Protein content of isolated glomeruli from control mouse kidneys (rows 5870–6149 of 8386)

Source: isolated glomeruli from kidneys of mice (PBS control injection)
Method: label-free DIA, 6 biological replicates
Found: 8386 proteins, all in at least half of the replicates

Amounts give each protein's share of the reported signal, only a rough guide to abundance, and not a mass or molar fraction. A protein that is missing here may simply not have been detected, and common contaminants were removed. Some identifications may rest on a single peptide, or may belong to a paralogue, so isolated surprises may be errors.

{"gene_name": "Noc2l", "share (ppm)": 6, "detected_in": "6/6"}
{"gene_name": "Psca", "share (ppm)": 6, "detected_in": "4/6"}
{"gene_name": "Cfp", "share (ppm)": 6, "detected_in": "6/6"}
{"gene_name": "Pcif1", "share (ppm)": 6, "detected_in": "6/6"}
{"gene_name": "Map4k3", "share (ppm)": 6, "detected_in": "6/6"}
{"gene_name": "Kcnj15", "share (ppm)": 6, "detected_in": "6/6"}
{"gene_name": "Inpp5d", "share (ppm)": 6, "detected_in": "6/6"}
{"gene_name": "Cab39", "share (ppm)": 6, "detected_in": "6/6"}
{"gene_name": "Plxna2", "share (ppm)": 6, "detected_in": "6/6"}
{"gene_name": "Rab24", "share (ppm)": 6, "detected_in": "6/6"}
{"gene_name": "Pelo", "share (ppm)": 6, "detected_in": "6/6"}
{"gene_name": "Tubg1", "share (ppm)": 6, "detected_in": "6/6"}
{"gene_name": "Rrp36", "share (ppm)": 6, "detected_in": "6/6"}
{"gene_name": "Nus1", "share (ppm)": 6, "detected_in": "6/6"}
{"gene_name": "Hist1h2bp", "share (ppm)": 6, "detected_in": "6/6"}
{"gene_name": "Cdc16", "share (ppm)": 6, "detected_in": "6/6"}
{"gene_name": "Uimc1", "share (ppm)": 6, "detected_in": "6/6"}
{"gene_name": "Basp1", "share (ppm)": 6, "detected_in": "6/6"}
{"gene_name": "Antkmt", "share (ppm)": 6, "detected_in": "6/6"}
{"gene_name": "Oard1", "share (ppm)": 6, "detected_in": "6/6"}
{"gene_name": "Gmpr2", "share (ppm)": 6, "detected_in": "6/6"}
{"gene_name": "Hdac1", "share (ppm)": 6, "detected_in": "6/6"}
{"gene_name": "Nol10", "share (ppm)": 6, "detected_in": "6/6"}
{"gene_name": "Zmat1", "share (ppm)": 6, "detected_in": "6/6"}
{"gene_name": "Cdc42ep4", "share (ppm)": 6, "detected_in": "6/6"}
{"gene_name": "Fbxo6", "share (ppm)": 6, "detected_in": "6/6"}
{"gene_name": "Fam20b", "share (ppm)": 6, "detected_in": "6/6"}
{"gene_name": "Jmjd6", "share (ppm)": 5.9, "detected_in": "6/6"}
{"gene_name": "Morc3", "share (ppm)": 5.9, "detected_in": "6/6"}
{"gene_name": "Eif2ak2", "share (ppm)": 5.9, "detected_in": "6/6"}
{"gene_name": "Med13", "share (ppm)": 5.9, "detected_in": "6/6"}
{"gene_name": "Ptpn12", "share (ppm)": 5.9, "detected_in": "6/6"}
{"gene_name": "Cdk2ap2", "share (ppm)": 5.9, "detected_in": "6/6"}
{"gene_name": "Ap1s2", "share (ppm)": 5.9, "detected_in": "5/6"}
{"gene_name": "Higd2a", "share (ppm)": 5.9, "detected_in": "6/6"}
{"gene_name": "Spred2", "share (ppm)": 5.9, "detected_in": "6/6"}
{"gene_name": "Ift52", "share (ppm)": 5.9, "detected_in": "6/6"}
{"gene_name": "Polr1g", "share (ppm)": 5.9, "detected_in": "6/6"}
{"gene_name": "Lats2", "share (ppm)": 5.9, "detected_in": "6/6"}
{"gene_name": "Crlf3", "share (ppm)": 5.9, "detected_in": "6/6"}
{"gene_name": "Dnajc15", "share (ppm)": 5.9, "detected_in": "6/6"}
{"gene_name": "Rheb", "share (ppm)": 5.9, "detected_in": "6/6"}
{"gene_name": "Ubqln2", "share (ppm)": 5.9, "detected_in": "6/6"}
{"gene_name": "B9d1", "share (ppm)": 5.9, "detected_in": "6/6"}
{"gene_name": "Pigbos1", "share (ppm)": 5.9, "detected_in": "6/6"}
{"gene_name": "Zmat4", "share (ppm)": 5.9, "detected_in": "6/6"}
{"gene_name": "Supt7l", "share (ppm)": 5.9, "detected_in": "6/6"}
{"gene_name": "Ntrk2", "share (ppm)": 5.9, "detected_in": "6/6"}
{"gene_name": "Elp2", "share (ppm)": 5.9, "detected_in": "6/6"}
{"gene_name": "Sema7a", "share (ppm)": 5.9, "detected_in": "6/6"}
{"gene_name": "Gba1", "share (ppm)": 5.9, "detected_in": "6/6"}
{"gene_name": "Ccdc97", "share (ppm)": 5.9, "detected_in": "6/6"}
{"gene_name": "Ssu72", "share (ppm)": 5.9, "detected_in": "6/6"}
{"gene_name": "Naglu", "share (ppm)": 5.9, "detected_in": "6/6"}
{"gene_name": "Steep1", "share (ppm)": 5.9, "detected_in": "6/6"}
{"gene_name": "Nckipsd", "share (ppm)": 5.9, "detected_in": "6/6"}
{"gene_name": "Fnbp4", "share (ppm)": 5.9, "detected_in": "6/6"}
{"gene_name": "Nat8f3", "share (ppm)": 5.9, "detected_in": "6/6"}
{"gene_name": "Aqp2", "share (ppm)": 5.9, "detected_in": "6/6"}
{"gene_name": "Rell1", "share (ppm)": 5.9, "detected_in": "6/6"}
{"gene_name": "Kcnj1", "share (ppm)": 5.9, "detected_in": "6/6"}
{"gene_name": "Cytl1", "share (ppm)": 5.9, "detected_in": "6/6"}
{"gene_name": "Serpinb9", "share (ppm)": 5.8, "detected_in": "6/6"}
{"gene_name": "Jun", "share (ppm)": 5.8, "detected_in": "6/6"}
{"gene_name": "Maz", "share (ppm)": 5.8, "detected_in": "6/6"}
{"gene_name": "Atg5", "share (ppm)": 5.8, "detected_in": "6/6"}
{"gene_name": "Supt3", "share (ppm)": 5.8, "detected_in": "6/6"}
{"gene_name": "Cmip", "share (ppm)": 5.8, "detected_in": "6/6"}
{"gene_name": "Ankrd33b", "share (ppm)": 5.8, "detected_in": "6/6"}
{"gene_name": "Sema5a", "share (ppm)": 5.8, "detected_in": "6/6"}
{"gene_name": "Maged2", "share (ppm)": 5.8, "detected_in": "6/6"}
{"gene_name": "Mapk12", "share (ppm)": 5.8, "detected_in": "6/6"}
{"gene_name": "Dnajc21", "share (ppm)": 5.8, "detected_in": "6/6"}
{"gene_name": "Grk6", "share (ppm)": 5.8, "detected_in": "6/6"}
{"gene_name": "Yeats4", "share (ppm)": 5.8, "detected_in": "6/6"}
{"gene_name": "Zfand2b", "share (ppm)": 5.8, "detected_in": "6/6"}
{"gene_name": "Fdps", "share (ppm)": 5.8, "detected_in": "6/6"}
{"gene_name": "Arhgap12", "share (ppm)": 5.8, "detected_in": "6/6"}
{"gene_name": "Pcmtd2", "share (ppm)": 5.8, "detected_in": "6/6"}
{"gene_name": "Fam32a", "share (ppm)": 5.8, "detected_in": "6/6"}
{"gene_name": "Med8", "share (ppm)": 5.8, "detected_in": "6/6"}
{"gene_name": "Bcl2", "share (ppm)": 5.8, "detected_in": "6/6"}
{"gene_name": "Acvr1b", "share (ppm)": 5.8, "detected_in": "6/6"}
{"gene_name": "Tceal3", "share (ppm)": 5.8, "detected_in": "6/6"}
{"gene_name": "Ggcx", "share (ppm)": 5.8, "detected_in": "6/6"}
{"gene_name": "Tcf25", "share (ppm)": 5.8, "detected_in": "6/6"}
{"gene_name": "Lrrc8d", "share (ppm)": 5.8, "detected_in": "6/6"}
{"gene_name": "Tmc6", "share (ppm)": 5.8, "detected_in": "5/6"}
{"gene_name": "Gdf10", "share (ppm)": 5.8, "detected_in": "6/6"}
{"gene_name": "Rgl1", "share (ppm)": 5.8, "detected_in": "6/6"}
{"gene_name": "Cul2", "share (ppm)": 5.8, "detected_in": "6/6"}
{"gene_name": "Vmn1r9", "share (ppm)": 5.8, "detected_in": "6/6"}
{"gene_name": "Itga9", "share (ppm)": 5.8, "detected_in": "6/6"}
{"gene_name": "Uri1", "share (ppm)": 5.8, "detected_in": "6/6"}
{"gene_name": "Ubr3", "share (ppm)": 5.8, "detected_in": "6/6"}
{"gene_name": "Wdr12", "share (ppm)": 5.8, "detected_in": "6/6"}
{"gene_name": "Pold4", "share (ppm)": 5.8, "detected_in": "6/6"}
{"gene_name": "Pla2r1", "share (ppm)": 5.7, "detected_in": "6/6"}
{"gene_name": "Bag4", "share (ppm)": 5.7, "detected_in": "6/6"}
{"gene_name": "Dyrk1a", "share (ppm)": 5.7, "detected_in": "6/6"}
{"gene_name": "Ralgapa2", "share (ppm)": 5.7, "detected_in": "6/6"}
{"gene_name": "Pdcl3", "share (ppm)": 5.7, "detected_in": "6/6"}
{"gene_name": "Pank4", "share (ppm)": 5.7, "detected_in": "6/6"}
{"gene_name": "Thap4", "share (ppm)": 5.7, "detected_in": "6/6"}
{"gene_name": "Pafah2", "share (ppm)": 5.7, "detected_in": "6/6"}
{"gene_name": "P18526", "share (ppm)": 5.7, "detected_in": "5/6"}
{"gene_name": "Utp4", "share (ppm)": 5.7, "detected_in": "6/6"}
{"gene_name": "B3gat3", "share (ppm)": 5.7, "detected_in": "6/6"}
{"gene_name": "Fkbp7", "share (ppm)": 5.7, "detected_in": "6/6"}
{"gene_name": "Ctso", "share (ppm)": 5.7, "detected_in": "6/6"}
{"gene_name": "Usp33", "share (ppm)": 5.7, "detected_in": "6/6"}
{"gene_name": "Glra1", "share (ppm)": 5.7, "detected_in": "5/6"}
{"gene_name": "Chrac1", "share (ppm)": 5.7, "detected_in": "6/6"}
{"gene_name": "Fam117b", "share (ppm)": 5.7, "detected_in": "6/6"}
{"gene_name": "Plbd1", "share (ppm)": 5.7, "detected_in": "6/6"}
{"gene_name": "Prdx6b", "share (ppm)": 5.7, "detected_in": "4/6"}
{"gene_name": "Tmed1", "share (ppm)": 5.7, "detected_in": "6/6"}
{"gene_name": "Igkv17-127", "share (ppm)": 5.7, "detected_in": "5/6"}
{"gene_name": "Kit", "share (ppm)": 5.7, "detected_in": "6/6"}
{"gene_name": "Vmp1", "share (ppm)": 5.7, "detected_in": "6/6"}
{"gene_name": "Dcdc2", "share (ppm)": 5.7, "detected_in": "6/6"}
{"gene_name": "Bicc1", "share (ppm)": 5.7, "detected_in": "6/6"}
{"gene_name": "Gm4907", "share (ppm)": 5.7, "detected_in": "6/6"}
{"gene_name": "Niban1", "share (ppm)": 5.7, "detected_in": "6/6"}
{"gene_name": "Lurap1", "share (ppm)": 5.7, "detected_in": "6/6"}
{"gene_name": "Mcm3ap", "share (ppm)": 5.7, "detected_in": "6/6"}
{"gene_name": "Mms19", "share (ppm)": 5.7, "detected_in": "5/6"}
{"gene_name": "Lcn2", "share (ppm)": 5.7, "detected_in": "6/6"}
{"gene_name": "Trpm4", "share (ppm)": 5.7, "detected_in": "6/6"}
{"gene_name": "Naa35", "share (ppm)": 5.7, "detected_in": "6/6"}
{"gene_name": "Spa17", "share (ppm)": 5.7, "detected_in": "6/6"}
{"gene_name": "Rpp21", "share (ppm)": 5.7, "detected_in": "6/6"}
{"gene_name": "Sema4g", "share (ppm)": 5.7, "detected_in": "6/6"}
{"gene_name": "Iap", "share (ppm)": 5.7, "detected_in": "6/6"}
{"gene_name": "Nfix", "share (ppm)": 5.7, "detected_in": "6/6"}
{"gene_name": "Igkv6-29", "share (ppm)": 5.7, "detected_in": "6/6"}
{"gene_name": "Vps41", "share (ppm)": 5.7, "detected_in": "6/6"}
{"gene_name": "Gng10", "share (ppm)": 5.7, "detected_in": "6/6"}
{"gene_name": "Fbxl15", "share (ppm)": 5.7, "detected_in": "6/6"}
{"gene_name": "Ykt6", "share (ppm)": 5.7, "detected_in": "6/6"}
{"gene_name": "Gprc5b", "share (ppm)": 5.7, "detected_in": "5/6"}
{"gene_name": "Grip2", "share (ppm)": 5.7, "detected_in": "6/6"}
{"gene_name": "Ugt2b37", "share (ppm)": 5.7, "detected_in": "6/6"}
{"gene_name": "Nme4", "share (ppm)": 5.6, "detected_in": "6/6"}
{"gene_name": "Gcfc2", "share (ppm)": 5.6, "detected_in": "6/6"}
{"gene_name": "Cox19", "share (ppm)": 5.6, "detected_in": "6/6"}
{"gene_name": "Pigt", "share (ppm)": 5.6, "detected_in": "6/6"}
{"gene_name": "Gpatch8", "share (ppm)": 5.6, "detected_in": "6/6"}
{"gene_name": "Hltf", "share (ppm)": 5.6, "detected_in": "6/6"}
{"gene_name": "Slc25a35", "share (ppm)": 5.6, "detected_in": "6/6"}
{"gene_name": "Igkv6-32", "share (ppm)": 5.6, "detected_in": "6/6"}
{"gene_name": "MGI:1921461", "share (ppm)": 5.6, "detected_in": "6/6"}
{"gene_name": "Bltp2", "share (ppm)": 5.6, "detected_in": "6/6"}
{"gene_name": "Sppl2a", "share (ppm)": 5.6, "detected_in": "6/6"}
{"gene_name": "Galnt14", "share (ppm)": 5.6, "detected_in": "6/6"}
{"gene_name": "Nadk", "share (ppm)": 5.6, "detected_in": "6/6"}
{"gene_name": "Pwp1", "share (ppm)": 5.6, "detected_in": "6/6"}
{"gene_name": "Stxbp6", "share (ppm)": 5.6, "detected_in": "6/6"}
{"gene_name": "Ddx10", "share (ppm)": 5.6, "detected_in": "6/6"}
{"gene_name": "Rnf185", "share (ppm)": 5.6, "detected_in": "6/6"}
{"gene_name": "Mtg2", "share (ppm)": 5.6, "detected_in": "6/6"}
{"gene_name": "Mcoln1", "share (ppm)": 5.6, "detected_in": "6/6"}
{"gene_name": "Setdb1", "share (ppm)": 5.6, "detected_in": "6/6"}
{"gene_name": "Cebpg", "share (ppm)": 5.6, "detected_in": "6/6"}
{"gene_name": "Ankrd17", "share (ppm)": 5.6, "detected_in": "6/6"}
{"gene_name": "Mpv17l2", "share (ppm)": 5.6, "detected_in": "4/6"}
{"gene_name": "Rnf13", "share (ppm)": 5.6, "detected_in": "6/6"}
{"gene_name": "Dcp1a", "share (ppm)": 5.6, "detected_in": "6/6"}
{"gene_name": "Naa25", "share (ppm)": 5.6, "detected_in": "6/6"}
{"gene_name": "Nckap5l", "share (ppm)": 5.6, "detected_in": "6/6"}
{"gene_name": "Kalrn", "share (ppm)": 5.6, "detected_in": "6/6"}
{"gene_name": "Dcaf7", "share (ppm)": 5.6, "detected_in": "6/6"}
{"gene_name": "Ciao3", "share (ppm)": 5.6, "detected_in": "6/6"}
{"gene_name": "Ttyh3", "share (ppm)": 5.6, "detected_in": "6/6"}
{"gene_name": "Utp6", "share (ppm)": 5.6, "detected_in": "6/6"}
{"gene_name": "Ccdc186", "share (ppm)": 5.5, "detected_in": "6/6"}
{"gene_name": "Rnf31", "share (ppm)": 5.5, "detected_in": "6/6"}
{"gene_name": "Ctnna3", "share (ppm)": 5.5, "detected_in": "6/6"}
{"gene_name": "Mrm1", "share (ppm)": 5.5, "detected_in": "6/6"}
{"gene_name": "Gmppa", "share (ppm)": 5.5, "detected_in": "6/6"}
{"gene_name": "Gcc1", "share (ppm)": 5.5, "detected_in": "6/6"}
{"gene_name": "Slc20a2", "share (ppm)": 5.5, "detected_in": "6/6"}
{"gene_name": "Cpne8", "share (ppm)": 5.5, "detected_in": "6/6"}
{"gene_name": "Stat5b", "share (ppm)": 5.5, "detected_in": "6/6"}
{"gene_name": "Rap1gds1", "share (ppm)": 5.5, "detected_in": "6/6"}
{"gene_name": "Brd8", "share (ppm)": 5.5, "detected_in": "6/6"}
{"gene_name": "Pam", "share (ppm)": 5.5, "detected_in": "6/6"}
{"gene_name": "Kdm3b", "share (ppm)": 5.5, "detected_in": "6/6"}
{"gene_name": "Myo15b", "share (ppm)": 5.5, "detected_in": "6/6"}
{"gene_name": "Micall2", "share (ppm)": 5.5, "detected_in": "6/6"}
{"gene_name": "Rin2", "share (ppm)": 5.5, "detected_in": "6/6"}
{"gene_name": "Rap2b", "share (ppm)": 5.5, "detected_in": "6/6"}
{"gene_name": "Mmp14", "share (ppm)": 5.5, "detected_in": "6/6"}
{"gene_name": "Tmem106a", "share (ppm)": 5.5, "detected_in": "6/6"}
{"gene_name": "Ube2o", "share (ppm)": 5.5, "detected_in": "6/6"}
{"gene_name": "Stk26", "share (ppm)": 5.5, "detected_in": "6/6"}
{"gene_name": "Brcc3", "share (ppm)": 5.5, "detected_in": "6/6"}
{"gene_name": "Ints6l", "share (ppm)": 5.5, "detected_in": "6/6"}
{"gene_name": "Tcaf2", "share (ppm)": 5.5, "detected_in": "6/6"}
{"gene_name": "Znf622", "share (ppm)": 5.5, "detected_in": "6/6"}
{"gene_name": "Dpt", "share (ppm)": 5.5, "detected_in": "6/6"}
{"gene_name": "Cpeb2", "share (ppm)": 5.5, "detected_in": "6/6"}
{"gene_name": "Igfbp1", "share (ppm)": 5.5, "detected_in": "6/6"}
{"gene_name": "Mcrip2", "share (ppm)": 5.5, "detected_in": "6/6"}
{"gene_name": "Tbx2", "share (ppm)": 5.5, "detected_in": "6/6"}
{"gene_name": "Hook1", "share (ppm)": 5.5, "detected_in": "6/6"}
{"gene_name": "Snx33", "share (ppm)": 5.5, "detected_in": "6/6"}
{"gene_name": "Znf746", "share (ppm)": 5.5, "detected_in": "4/6"}
{"gene_name": "Prr3", "share (ppm)": 5.5, "detected_in": "6/6"}
{"gene_name": "Defa1/Defa17", "share (ppm)": 5.5, "detected_in": "6/6"}
{"gene_name": "Tmem120a", "share (ppm)": 5.5, "detected_in": "6/6"}
{"gene_name": "Aifm3", "share (ppm)": 5.5, "detected_in": "6/6"}
{"gene_name": "Ino80c", "share (ppm)": 5.5, "detected_in": "6/6"}
{"gene_name": "Zhx3", "share (ppm)": 5.5, "detected_in": "6/6"}
{"gene_name": "Apba1", "share (ppm)": 5.4, "detected_in": "6/6"}
{"gene_name": "Thbs4", "share (ppm)": 5.4, "detected_in": "6/6"}
{"gene_name": "Reep2", "share (ppm)": 5.4, "detected_in": "6/6"}
{"gene_name": "Rps6kc1", "share (ppm)": 5.4, "detected_in": "6/6"}
{"gene_name": "Pir", "share (ppm)": 5.4, "detected_in": "6/6"}
{"gene_name": "Nup37", "share (ppm)": 5.4, "detected_in": "6/6"}
{"gene_name": "Irf6", "share (ppm)": 5.4, "detected_in": "6/6"}
{"gene_name": "Fgd6", "share (ppm)": 5.4, "detected_in": "6/6"}
{"gene_name": "Cnot2", "share (ppm)": 5.4, "detected_in": "6/6"}
{"gene_name": "Pip5k1c", "share (ppm)": 5.4, "detected_in": "6/6"}
{"gene_name": "Cnot11", "share (ppm)": 5.4, "detected_in": "6/6"}
{"gene_name": "Wdr59", "share (ppm)": 5.4, "detected_in": "6/6"}
{"gene_name": "Map4k2", "share (ppm)": 5.4, "detected_in": "6/6"}
{"gene_name": "Tppp", "share (ppm)": 5.4, "detected_in": "6/6"}
{"gene_name": "Afmid", "share (ppm)": 5.4, "detected_in": "6/6"}
{"gene_name": "Serpinb8", "share (ppm)": 5.4, "detected_in": "6/6"}
{"gene_name": "Cyp20a1", "share (ppm)": 5.4, "detected_in": "6/6"}
{"gene_name": "Hsdl1", "share (ppm)": 5.4, "detected_in": "6/6"}
{"gene_name": "Sike1", "share (ppm)": 5.4, "detected_in": "6/6"}
{"gene_name": "Atxn1", "share (ppm)": 5.4, "detected_in": "6/6"}
{"gene_name": "Alkbh7", "share (ppm)": 5.4, "detected_in": "6/6"}
{"gene_name": "Slc25a30", "share (ppm)": 5.4, "detected_in": "6/6"}
{"gene_name": "C1d", "share (ppm)": 5.4, "detected_in": "6/6"}
{"gene_name": "Ubap1", "share (ppm)": 5.4, "detected_in": "6/6"}
{"gene_name": "Axin1", "share (ppm)": 5.4, "detected_in": "6/6"}
{"gene_name": "Ercc3", "share (ppm)": 5.4, "detected_in": "6/6"}
{"gene_name": "Wdr45", "share (ppm)": 5.4, "detected_in": "6/6"}
{"gene_name": "Pold1", "share (ppm)": 5.4, "detected_in": "6/6"}
{"gene_name": "Mgmt", "share (ppm)": 5.4, "detected_in": "6/6"}
{"gene_name": "Ccnd1", "share (ppm)": 5.4, "detected_in": "6/6"}
{"gene_name": "Fgd4", "share (ppm)": 5.4, "detected_in": "6/6"}
{"gene_name": "Gemin8", "share (ppm)": 5.4, "detected_in": "6/6"}
{"gene_name": "Dvl3", "share (ppm)": 5.4, "detected_in": "6/6"}
{"gene_name": "Dmwd", "share (ppm)": 5.4, "detected_in": "6/6"}
{"gene_name": "Rnf149", "share (ppm)": 5.4, "detected_in": "6/6"}
{"gene_name": "Bysl", "share (ppm)": 5.4, "detected_in": "6/6"}
{"gene_name": "Fam13a", "share (ppm)": 5.4, "detected_in": "6/6"}
{"gene_name": "Phkb", "share (ppm)": 5.4, "detected_in": "6/6"}
{"gene_name": "Fn3k", "share (ppm)": 5.4, "detected_in": "6/6"}
{"gene_name": "Pcsk6", "share (ppm)": 5.4, "detected_in": "6/6"}
{"gene_name": "Anapc5", "share (ppm)": 5.4, "detected_in": "6/6"}
{"gene_name": "Pigs", "share (ppm)": 5.4, "detected_in": "6/6"}
{"gene_name": "Znf330", "share (ppm)": 5.4, "detected_in": "6/6"}
{"gene_name": "Tyw1", "share (ppm)": 5.4, "detected_in": "6/6"}
{"gene_name": "Hmcn1", "share (ppm)": 5.4, "detected_in": "6/6"}
{"gene_name": "Rab20", "share (ppm)": 5.4, "detected_in": "6/6"}
{"gene_name": "Nrde2", "share (ppm)": 5.4, "detected_in": "6/6"}
{"gene_name": "Nudt13", "share (ppm)": 5.4, "detected_in": "6/6"}
{"gene_name": "Pdgfb", "share (ppm)": 5.4, "detected_in": "6/6"}
{"gene_name": "Cfap36", "share (ppm)": 5.3, "detected_in": "6/6"}
{"gene_name": "B4gat1", "share (ppm)": 5.3, "detected_in": "6/6"}
{"gene_name": "Reps2", "share (ppm)": 5.3, "detected_in": "6/6"}
{"gene_name": "Trim32", "share (ppm)": 5.3, "detected_in": "6/6"}
{"gene_name": "Wapl", "share (ppm)": 5.3, "detected_in": "6/6"}
{"gene_name": "Frem2", "share (ppm)": 5.3, "detected_in": "6/6"}
{"gene_name": "Vamp5", "share (ppm)": 5.3, "detected_in": "6/6"}
{"gene_name": "Cog8", "share (ppm)": 5.3, "detected_in": "5/6"}
{"gene_name": "Smc5", "share (ppm)": 5.3, "detected_in": "6/6"}
{"gene_name": "St3gal1", "share (ppm)": 5.3, "detected_in": "6/6"}
{"gene_name": "Actr8", "share (ppm)": 5.3, "detected_in": "6/6"}
{"gene_name": "Nfrkb", "share (ppm)": 5.3, "detected_in": "6/6"}
{"gene_name": "Trak2", "share (ppm)": 5.3, "detected_in": "6/6"}
{"gene_name": "Atp6v0d2", "share (ppm)": 5.3, "detected_in": "6/6"}
{"gene_name": "Asb13", "share (ppm)": 5.3, "detected_in": "6/6"}
{"gene_name": "Fam107a", "share (ppm)": 5.3, "detected_in": "6/6"}
{"gene_name": "Pbx3", "share (ppm)": 5.3, "detected_in": "6/6"}